Title: Homo sapiens Sperm-associated antigen 6 (SPAG6)

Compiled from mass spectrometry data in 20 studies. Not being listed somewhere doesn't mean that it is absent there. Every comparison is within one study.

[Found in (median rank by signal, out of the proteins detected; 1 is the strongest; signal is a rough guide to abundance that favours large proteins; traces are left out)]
- air-liquid interface bronchial epithelial cultures (Homo sapiens with Rhinovirus C) [rank 310 of 1900 (1 study)]
- lung airway cells [rank 340 of 1500 (1 study)]
- nasal epithelium ALI culture [rank 590 of 4300 (1 study)]
- sperm [rank 480 of 2600 (9 studies, middle half 380 to 550)]
- nasal epithelium ALI culture (Homo sapiens with Severe acute respiratory syndrome coronavirus 2) [rank 630 of 4300 (1 study)]
- small airway [rank 500 of 2600 (1 study)]
- bronchoalveolar lavage fluid [rank 1000 of 4600 (1 study)]
- testis [rank 1300 of 5700 (1 study)]
- honeycomb cyst airway [rank 1100 of 3500 (1 study)]
- bronchial epithelial cells [rank 1200 of 3700 (1 study)]
- semen [rank 1200 of 1800 (1 study)]

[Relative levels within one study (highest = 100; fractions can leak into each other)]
- SK-MEL-1 cells 100, G-361 cells 47, SH-4 cells 38, RPMI-7951 cells 29, down to SK-MEL-3 cells 21

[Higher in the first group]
- serum starvation (0.01% FBS, 1 day) vs complete medium — proliferative early-passage human IMR90 lung fibroblasts — 2.3x (n=3)

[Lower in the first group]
- replicative senescent vs proliferative cells — human IMR90 lung fibroblasts — quantified only in Proliferative (n=4)
- large cell carcinoma vs adenocarcinoma — early-stage non-small cell lung cancer tumours — 1.7x (n=22)

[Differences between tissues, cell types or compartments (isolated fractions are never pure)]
- FOXJ1-positive vs FOXJ1-negative epithelium — laser-microdissected epithelial cells from human fallopian tube lesions and high-grade serous carcinoma — 3.1x higher (n=25)